CHLRE_01g004450v5 – Uncharacterized protein in Chlamydomonas reinhardtii

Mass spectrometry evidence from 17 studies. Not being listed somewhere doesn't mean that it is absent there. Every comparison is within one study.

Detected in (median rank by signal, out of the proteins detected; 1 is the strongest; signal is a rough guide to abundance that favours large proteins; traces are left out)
cultured cells; #760 of 2300 (15 studies, middle half 680 to 1100)

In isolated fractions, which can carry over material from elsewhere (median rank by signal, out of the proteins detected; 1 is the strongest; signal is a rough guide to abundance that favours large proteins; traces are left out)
cultured cells, thylakoids; #290 of 2200 (1 study)

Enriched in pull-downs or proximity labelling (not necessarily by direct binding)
uL5c-HA pull-down vs untagged control, both after 15 min at 40 °C — anti-HA pull-downs of plastid ribosomes (uL5c-HA) from Chlamydomonas reinhardtii CC-1690 cells vs anti-HA pull-downs from Chlamydomonas reinhardtii CC-1690 cells without HA-tagged protein — 4.3x (n=3)
uL5c-HA pull-down vs untagged control, both after 180 min at 40 °C — anti-HA pull-downs of plastid ribosomes (uL5c-HA) from Chlamydomonas reinhardtii CC-1690 cells vs anti-HA pull-downs from Chlamydomonas reinhardtii CC-1690 cells without HA-tagged protein — 24x (n=3)

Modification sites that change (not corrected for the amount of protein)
T115 phosphorylation (CHLRE_01g004450v5): PetD ΔN vs wild type — Chlamydomonas reinhardtii cells — 7.1x higher (n=4)